STAB1, Stabilin 1 in Gallus gallus [A0A1D5P4W8]

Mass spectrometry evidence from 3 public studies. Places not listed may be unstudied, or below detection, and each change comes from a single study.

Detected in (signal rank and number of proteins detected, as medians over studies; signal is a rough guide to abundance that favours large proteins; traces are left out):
- bursa of Fabricius (Gallus gallus with Reticuloendotheliosis virus)	rank 1800 of 5600 (1 study)
- liver	rank 2400 of 5300 (1 study)

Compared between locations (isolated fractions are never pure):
- Gallus gallus embryo cells | migrasomes (collagen) vs cell body | 3.9× higher (n=3)